## SPAC8E11.05c Uncharacterized protein C8E11.05c, Schizosaccharomyces pombe

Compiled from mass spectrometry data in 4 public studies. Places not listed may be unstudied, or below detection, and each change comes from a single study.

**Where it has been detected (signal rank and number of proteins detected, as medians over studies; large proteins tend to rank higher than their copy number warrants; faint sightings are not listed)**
• cultured cells [#2000 of 3000 (2 studies, 1600 to 2500)]

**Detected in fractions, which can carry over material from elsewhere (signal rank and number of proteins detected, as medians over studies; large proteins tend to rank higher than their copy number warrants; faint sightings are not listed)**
• cultured cells, culture medium [#780 of 2800 (1 study)]

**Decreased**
• Schizosaccharomyces pombe whole-cell lysates; phosphate-free medium for 24 h vs before starvation: 1.5x
• culture medium of Schizosaccharomyces pombe cells grown in defined synthetic medium for 12 h; phosphate starvation for 12 h vs phosphate-replete medium: 1.6x (n=3)